Title: TIP1-1, Probable aquaporin TIP1-1, Oryza sativa

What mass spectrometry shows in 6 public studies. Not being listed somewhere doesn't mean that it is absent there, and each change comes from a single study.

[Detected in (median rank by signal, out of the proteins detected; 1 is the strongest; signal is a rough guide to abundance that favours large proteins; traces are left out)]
seed [#210 of 6000 (1 study)]
leaf [#600 of 7700 (4 studies, 64 to 1800)]
leaf (Oryza sativa with Magnaporthe oryzae) [#440 of 1600 (1 study)]
seedling [#1000 of 4200 (1 study)]

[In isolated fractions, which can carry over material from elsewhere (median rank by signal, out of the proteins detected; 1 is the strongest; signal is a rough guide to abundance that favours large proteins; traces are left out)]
leaf, plasma membrane [#300 of 2000 (1 study)]